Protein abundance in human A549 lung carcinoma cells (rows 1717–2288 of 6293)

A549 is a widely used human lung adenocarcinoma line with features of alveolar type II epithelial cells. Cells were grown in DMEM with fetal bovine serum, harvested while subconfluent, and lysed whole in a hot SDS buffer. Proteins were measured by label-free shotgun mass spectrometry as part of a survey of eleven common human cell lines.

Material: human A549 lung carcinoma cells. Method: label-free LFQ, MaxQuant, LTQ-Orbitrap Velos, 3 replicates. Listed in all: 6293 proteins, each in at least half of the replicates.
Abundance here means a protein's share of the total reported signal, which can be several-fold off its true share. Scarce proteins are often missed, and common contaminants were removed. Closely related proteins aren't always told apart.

rank	gene_name	amount (ppm)	found_in
1717	AK3	97	3/3
1718	FKBP1A	97	3/3
1719	DLST	97	3/3
1720	RAB39B	97	3/3
1721	LAMP2	97	3/3
1722	SETD7	97	3/3
1723	XAB2	97	3/3
1724	GIGYF2	96	3/3
1725	ATP5MG	96	3/3
1726	AIP	96	3/3
1727	IVNS1ABP	96	3/3
1728	PDAP1	96	3/3
1729	TIMM10	96	3/3
1730	BZW2	96	3/3
1731	HIBCH	96	3/3
1732	TCEA1	96	3/3
1733	AP1S1	96	2/3
1734	LAS1L	95	3/3
1735	DDX41	95	3/3
1736	JMJD6	95	3/3
1737	SPECC1	95	3/3
1738	CTBP1	95	3/3
1739	GID8	95	3/3
1740	GBE1	95	3/3
1741	PTK2	95	3/3
1742	CAB39	95	3/3
1743	SNW1	94	3/3
1744	KRR1	94	3/3
1745	PRKAG1	94	3/3
1746	OGT	94	3/3
1747	PPM1A	94	3/3
1748	NKRF	94	3/3
1749	PAFAH1B3	94	3/3
1750	ADPGK	94	3/3
1751	LRPAP1	94	3/3
1752	DPYSL3	94	3/3
1753	STX5	94	3/3
1754	MLPH	93	3/3
1755	PGRMC2	93	3/3
1756	CRK	93	3/3
1757	USP11	93	3/3
1758	WDR77	93	3/3
1759	PARP4	93	3/3
1760	PRPSAP2	93	3/3
1761	CUTA	93	3/3
1762	CYP51A1	93	3/3
1763	PKP3	93	3/3
1764	ENAH	92	3/3
1765	RHOC	92	3/3
1766	PIK3C3	92	3/3
1767	ESF1	92	3/3
1768	PHF6	92	3/3
1769	NUP153	92	3/3
1770	PGM2	92	3/3
1771	WDR44	92	3/3
1772	MRPL3	92	3/3
1773	TEX264	92	3/3
1774	SKIC3	92	3/3
1775	DHFR	92	3/3
1776	MRPL4	92	3/3
1777	NT5C	92	3/3
1778	TACC2	91	3/3
1779	EHBP1	91	3/3
1780	FAM98A	91	3/3
1781	ITGB5	91	3/3
1782	DOCK5	91	3/3
1783	FNDC3B	91	3/3
1784	DNAJB6	91	3/3
1785	SRPRB	91	3/3
1786	TTC27	91	3/3
1787	SSU72	91	3/3
1788	CIAO1	90	3/3
1789	PBRM1	90	3/3
1790	CPNE1	90	3/3
1791	PLOD3	90	3/3
1792	ARPC5	90	3/3
1793	NUP54	90	3/3
1794	PRMT3	90	3/3
1795	SUSD2	90	3/3
1796	ABHD10	90	3/3
1797	DDX31	90	3/3
1798	CTR9	90	3/3
1799	PAPSS1	90	3/3
1800	RFC4	90	3/3
1801	NOL9	89	3/3
1802	PRIM2	89	3/3
1803	RAP1GDS1	89	3/3
1804	UCK2	89	3/3
1805	ACTR10	89	3/3
1806	ARL1	89	3/3
1807	UBQLN1	89	3/3
1808	EMG1	89	3/3
1809	HEXA	89	3/3
1810	PGM3	89	3/3
1811	GET3	89	3/3
1812	HDAC2	89	3/3
1813	HLA-A	89	3/3
1814	ARHGEF1	88	3/3
1815	SRSF10	88	3/3
1816	USP47	88	3/3
1817	NMT1	88	3/3
1818	GLB1	88	3/3
1819	BUD23	88	3/3
1820	ABR	88	3/3
1821	SMARCC2	88	3/3
1822	DHX8	88	3/3
1823	RAB18	88	3/3
1824	PRKAR2A	88	3/3
1825	SLC27A4	88	3/3
1826	ARF6	88	3/3
1827	PIR	88	3/3
1828	CDC123	88	3/3
1829	TMEM214	88	3/3
1830	NFS1	87	3/3
1831	RPP40	87	3/3
1832	CLCC1	87	3/3
1833	SCD	87	3/3
1834	GLYR1	87	3/3
1835	WASHC2C	87	3/3
1836	CDC23	87	3/3
1837	CDK11B	87	3/3
1838	PABPC4	87	3/3
1839	COG3	87	3/3
1840	GNA11	86	3/3
1841	CSNK1A1/CSNK1A1L	86	3/3
1842	NDUFA11	86	3/3
1843	MRPS30	86	3/3
1844	AASDHPPT	86	3/3
1845	PHPT1	86	3/3
1846	MRPL28	86	3/3
1847	NIPSNAP2	86	3/3
1848	PAPSS2	86	3/3
1849	STK26	86	3/3
1850	HCCS	86	3/3
1851	THEM6	86	3/3
1852	FXR2	86	3/3
1853	PPIL2	86	3/3
1854	RPRD1A	86	3/3
1855	MRPL38	85	3/3
1856	PPM1B	85	3/3
1857	TRIP10	85	3/3
1858	GOLGA3	85	3/3
1859	B4E238	85	3/3
1860	PFDN4	85	3/3
1861	DCTPP1	85	3/3
1862	SCAMP3	85	3/3
1863	RALY	85	3/3
1864	HSD17B11	85	3/3
1865	NOSIP	84	3/3
1866	DDX55	84	3/3
1867	GCLM	84	3/3
1868	CPSF6	84	3/3
1869	MYLK	84	3/3
1870	DUT	84	3/3
1871	ARHGAP17	84	3/3
1872	SWAP70	84	3/3
1873	COX5B	83	3/3
1874	EIF2B2	83	3/3
1875	ANP32E	83	3/3
1876	SF3B5	83	3/3
1877	MRPS27	83	3/3
1878	PRPF38A	83	3/3
1879	ACP1	83	3/3
1880	UBE2K	83	3/3
1881	ITGA2	82	3/3
1882	DHX38	82	3/3
1883	ZC3H11A	82	3/3
1884	ERCC6L	82	3/3
1885	ISOC2	82	3/3
1886	ST1A5	82	3/3
1887	TRIO	82	3/3
1888	IDI1	82	3/3
1889	CSTF1	82	3/3
1890	ERC1	82	3/3
1891	PHIP	82	3/3
1892	LMCD1	82	3/3
1893	EIF2D	82	3/3
1894	BAG5	82	3/3
1895	VPS45	82	3/3
1896	VASP	82	3/3
1897	MIA2	82	3/3
1898	RPS26/RPS26P11	82	3/3
1899	METTL3	81	3/3
1900	TRMT6	81	3/3
1901	TOMM34	81	3/3
1902	SEC24D	81	3/3
1903	IFI35	81	3/3
1904	MORF4L1	81	3/3
1905	EFL1	81	3/3
1906	CTBP2	81	3/3
1907	RBM12B	81	3/3
1908	DIABLO	80	3/3
1909	SEC11A	80	3/3
1910	PPCS	80	3/3
1911	RRP1B	80	3/3
1912	CRIP2	80	3/3
1913	CD151	80	3/3
1914	AKAP1	80	3/3
1915	CCDC88A	80	3/3
1916	ZC3H15	80	3/3
1917	ILK	79	3/3
1918	ACBD5	79	3/3
1919	TBK1	79	3/3
1920	ADA	79	3/3
1921	SUN1	79	3/3
1922	NUP37	79	3/3
1923	PAF1	79	3/3
1924	AAAS	79	3/3
1925	DLG1	79	3/3
1926	IMPA1	79	3/3
1927	PYCR2	79	3/3
1928	WDHD1	79	3/3
1929	TUBB6	79	3/3
1930	DNAJB12	79	3/3
1931	STXBP2	79	3/3
1932	CD9	79	3/3
1933	SRPRA	79	3/3
1934	RAD21	78	3/3
1935	ACSF3	78	3/3
1936	GPS1	78	3/3
1937	BAG3	78	3/3
1938	MRPL11	78	3/3
1939	PSME4	78	3/3
1940	SMARCD2	78	3/3
1941	GLA	77	3/3
1942	MRPL19	77	3/3
1943	SULT2B1	77	3/3
1944	TRIP13	77	3/3
1945	BCCIP	77	3/3
1946	SUMF2	77	3/3
1947	MRFAP1	77	2/3
1948	RBM17	77	3/3
1949	DICER1	77	3/3
1950	AKAP13	77	3/3
1951	CAP2	77	3/3
1952	TUBG1	77	3/3
1953	PSMD10	77	3/3
1954	ARHGAP5	77	3/3
1955	COMMD9	76	3/3
1956	MEAK7	76	3/3
1957	PBK	76	3/3
1958	ADISSP	76	3/3
1959	MRPL13	76	3/3
1960	RNPS1	76	3/3
1961	SARS2	76	3/3
1962	STRN	76	3/3
1963	TSG101	76	3/3
1964	ITCH	76	3/3
1965	LAMTOR1	75	3/3
1966	PTBP3	75	3/3
1967	TRMT112	75	3/3
1968	PPP1R8	75	3/3
1969	NCK1	75	3/3
1970	ELMOD2	75	3/3
1971	SUN2	75	3/3
1972	BAX	75	3/3
1973	TOMM22	75	3/3
1974	UBE2C	75	3/3
1975	BAZ1A	75	3/3
1976	POLR2H	74	3/3
1977	TIMM13	74	3/3
1978	LARP4	74	3/3
1979	ERBIN	74	3/3
1980	SNX12	74	3/3
1981	ABHD14B	74	3/3
1982	ADRM1	74	3/3
1983	PPFIA1	74	3/3
1984	RAB34	74	3/3
1985	FAM91A1	74	3/3
1986	EPS15	74	3/3
1987	RFC3	74	3/3
1988	JAGN1	73	3/3
1989	GCC2	73	3/3
1990	SRGAP1	73	3/3
1991	IGBP1	73	3/3
1992	HGD	73	3/3
1993	TSFM	73	3/3
1994	UACA	73	3/3
1995	SPTLC1	73	3/3
1996	CD59	73	3/3
1997	NCAPH	73	3/3
1998	RETSAT	73	3/3
1999	UBR5	73	3/3
2000	BCAS2	73	3/3
2001	MRPS34	73	3/3
2002	PFDN2	73	3/3
2003	CMC2	73	2/3
2004	HEBP1	73	3/3
2005	THOP1	73	3/3
2006	DENR	73	3/3
2007	IMP4	73	3/3
2008	NFKB2	73	3/3
2009	CPNE2	73	3/3
2010	ZNF185	72	3/3
2011	MRPS17	72	3/3
2012	PIN1	72	3/3
2013	CBFB	72	3/3
2014	MYCBP	72	3/3
2015	MRPS18B	72	3/3
2016	OGFOD1	72	3/3
2017	B2M	72	3/3
2018	GNPAT	72	3/3
2019	WDFY1	72	3/3
2020	NAA25	72	3/3
2021	DPY30	72	3/3
2022	ACSF2	72	3/3
2023	TARS2	72	3/3
2024	NOC2L	72	3/3
2025	PKN2	72	3/3
2026	RBBP9	72	3/3
2027	RSU1	72	3/3
2028	ILVBL	72	3/3
2029	CIAO2B	71	3/3
2030	CWC27	71	3/3
2031	EARS2	71	3/3
2032	SMARCE1	71	3/3
2033	FKBP5	71	3/3
2034	PPT1	71	3/3
2035	GLO1	71	3/3
2036	NELFB	71	3/3
2037	PIK3R1	71	3/3
2038	IAH1	71	3/3
2039	DHX16	71	3/3
2040	ARPC3	71	3/3
2041	FAM107B	71	3/3
2042	USP24	70	3/3
2043	CAPG	70	3/3
2044	FASTKD5	70	3/3
2045	NCOA5	70	3/3
2046	ARIH1	70	3/3
2047	UBLCP1	70	3/3
2048	CHD3	70	3/3
2049	RAB13	70	3/3
2050	CKS2	70	3/3
2051	VPS33B	70	3/3
2052	P4HA2	70	3/3
2053	PSMB1	70	3/3
2054	POLR3B	70	3/3
2055	SMARCD1	69	3/3
2056	MRPS25	69	3/3
2057	DCTN2	69	3/3
2058	KNTC1	69	3/3
2059	MRPL37	69	3/3
2060	SUCLG1	69	3/3
2061	SRPK2	69	3/3
2062	UTP6	69	3/3
2063	ARHGEF10	69	3/3
2064	CLASP1	68	3/3
2065	LSM4	68	3/3
2066	DAPK3	68	3/3
2067	TRMT61A	68	3/3
2068	AKR7A2	68	3/3
2069	MICU2	68	3/3
2070	MAPK14	68	3/3
2071	SLC16A1	68	3/3
2072	UFD1	68	3/3
2073	OXSR1	68	3/3
2074	PPME1	68	3/3
2075	ABI1	68	3/3
2076	SPCS1	68	3/3
2077	UBA3	68	3/3
2078	NUDT2	68	3/3
2079	PHF5A	68	3/3
2080	NXF1	68	3/3
2081	ARF5	67	3/3
2082	MAT2B	67	3/3
2083	TK1	67	3/3
2084	RRP9	67	3/3
2085	ATG7	67	3/3
2086	LGALS3BP	67	3/3
2087	SMPD4	67	3/3
2088	ATP6V1E1	67	3/3
2089	CCDC12	67	3/3
2090	PFDN5	67	3/3
2091	OSTF1	67	3/3
2092	FLAD1	67	3/3
2093	TTC1	67	3/3
2094	DIDO1	67	3/3
2095	ARID1A	67	3/3
2096	PCCB	67	3/3
2097	MFF	67	3/3
2098	NEK9	67	3/3
2099	PPP2R5D	67	3/3
2100	OS9	67	3/3
2101	QNG1	67	3/3
2102	NVL	66	3/3
2103	NDUFB9	66	3/3
2104	CIT	66	3/3
2105	HDHD5	66	3/3
2106	UFL1	66	3/3
2107	DNAJC2	66	3/3
2108	MOB4	66	2/3
2109	PIK3C2A	66	3/3
2110	NDUFS4	66	3/3
2111	MRPS31	66	3/3
2112	DRAP1	66	3/3
2113	GOLGA2	66	3/3
2114	RCL1	66	3/3
2115	UFC1	66	3/3
2116	STUB1	66	3/3
2117	DYNLT1	66	3/3
2118	NMD3	66	3/3
2119	INTS13	65	3/3
2120	CDK6	65	3/3
2121	SNRPB2	65	3/3
2122	WDR18	65	3/3
2123	FAM98B	65	3/3
2124	NSA2	65	3/3
2125	COPS5	65	3/3
2126	CISD1	65	3/3
2127	CDC42BPB	65	3/3
2128	Q9NXW1	65	3/3
2129	PCID2	65	3/3
2130	KLC2	65	3/3
2131	ELMO2	65	3/3
2132	CASK	65	3/3
2133	SPTLC2	65	3/3
2134	FNBP1L	65	3/3
2135	NCOR2	65	3/3
2136	NFKB1	65	3/3
2137	PRIM1	65	3/3
2138	TFCP2	65	2/3
2139	FMNL1	65	3/3
2140	SLU7	65	3/3
2141	PLP2	64	3/3
2142	QKI	64	3/3
2143	EHBP1L1	64	3/3
2144	DPM1	64	3/3
2145	AIMP2	64	3/3
2146	ZRANB2	64	3/3
2147	PPP1R14A	64	2/3
2148	NEMF	64	3/3
2149	NBAS	64	3/3
2150	NCBP2	64	3/3
2151	INTS3	64	3/3
2152	DNAJC11	64	3/3
2153	SUGP2	64	3/3
2154	BIN1	64	3/3
2155	NUBP2	64	2/3
2156	FAF1	64	3/3
2157	HINT2	64	3/3
2158	XRCC1	64	3/3
2159	SH3BGRL3	64	3/3
2160	CUX1	63	3/3
2161	ARL6IP1	63	3/3
2162	STAM	63	3/3
2163	PRPS2	63	3/3
2164	HIP1	63	3/3
2165	LPCAT1	63	3/3
2166	GNE	63	3/3
2167	CHD1L	63	3/3
2168	PPP4R2	63	3/3
2169	RPS29	63	3/3
2170	RABGAP1	63	3/3
2171	LNPEP	63	3/3
2172	TSNAX	63	3/3
2173	RPE/RPEL1	63	3/3
2174	GPX8	62	3/3
2175	NQO2	62	3/3
2176	SNRPD1	62	3/3
2177	MRPL50	62	3/3
2178	PTDSS1	62	3/3
2179	MDC1	62	3/3
2180	ARFIP2	62	3/3
2181	RBM22	62	3/3
2182	GMPPB	62	3/3
2183	NAPG	62	3/3
2184	ODR4	62	3/3
2185	TMTC3	62	3/3
2186	CNOT2	62	3/3
2187	MSMO1	62	2/3
2188	OXA1L	61	3/3
2189	GSK3A	61	3/3
2190	SREK1	61	3/3
2191	SBNO1	61	3/3
2192	GPKOW	61	3/3
2193	MRPS7	61	3/3
2194	VAMP3	61	3/3
2195	GEMIN4	61	3/3
2196	SCRN1	61	3/3
2197	RUFY1	61	3/3
2198	STRBP	61	3/3
2199	RIOX2	61	3/3
2200	MON2	61	3/3
2201	PFDN6	61	2/3
2202	EIF4G3	61	3/3
2203	PSMD9	61	3/3
2204	RELA	61	3/3
2205	AGFG1	61	3/3
2206	FNTA	61	3/3
2207	JAK1	61	3/3
2208	PSPH	61	3/3
2209	PRPSAP1	60	3/3
2210	VPS4A	60	3/3
2211	GLDC	60	3/3
2212	WDR26	60	3/3
2213	BCKDHA	60	3/3
2214	SNRPE	60	2/3
2215	METTL1	60	3/3
2216	SUPV3L1	60	3/3
2217	LIG3	60	3/3
2218	SH3KBP1	60	3/3
2219	MRPS15	60	3/3
2220	UBXN7	60	3/3
2221	POLRMT	60	3/3
2222	POLA2	60	3/3
2223	MAVS	60	3/3
2224	B3KWT6	60	3/3
2225	GALNT1	60	3/3
2226	QSOX2	60	3/3
2227	HSDL2	60	3/3
2228	BPTF	60	3/3
2229	MAN2A1	60	3/3
2230	CAVIN2	60	3/3
2231	B7Z6D1	60	3/3
2232	SEPTIN11	60	3/3
2233	PALS1	60	3/3
2234	NME7	60	3/3
2235	EIF2B3	60	3/3
2236	ERGIC2	60	3/3
2237	MYADM	59	3/3
2238	USP8	59	3/3
2239	ATXN2	59	3/3
2240	RPTOR	59	3/3
2241	PCM1	59	3/3
2242	DPYSL5	59	3/3
2243	STRN3	59	3/3
2244	NUP50	59	3/3
2245	UBA5	59	3/3
2246	L2HGDH	59	3/3
2247	DBNL	59	3/3
2248	ILKAP	59	3/3
2249	STX4	59	3/3
2250	CDC40	59	3/3
2251	STMN1	59	3/3
2252	PALD1	59	2/3
2253	ZC3H18	59	3/3
2254	RASA1	59	3/3
2255	AKT2	59	3/3
2256	ACTL6A	59	3/3
2257	ABHD12	59	3/3
2258	PFKL	59	3/3
2259	NEDD4	59	3/3
2260	PHAX	59	3/3
2261	H2AZ1/H2AZ2	59	3/3
2262	LUZP1	58	3/3
2263	PRP4K	58	3/3
2264	CISD2	58	3/3
2265	WBP11	58	3/3
2266	FMR1	58	3/3
2267	PLGRKT	58	3/3
2268	IQGAP3	58	3/3
2269	PIN4	58	3/3
2270	XIAP	58	3/3
2271	MICAL3	58	3/3
2272	CHLSN	58	3/3
2273	ABCB6	58	3/3
2274	CTPS2	58	3/3
2275	PXN	58	3/3
2276	S100A16	58	3/3
2277	AGO2	58	3/3
2278	MBNL1	58	3/3
2279	COASY	58	3/3
2280	MICAL2	58	3/3
2281	AHCYL1	58	3/3
2282	ZC3H4	58	3/3
2283	COPS4	58	3/3
2284	BRAT1	58	3/3
2285	SLC4A1AP	58	3/3
2286	RAB32	58	3/3
2287	DPY19L1	58	3/3
2288	KIF13B	58	3/3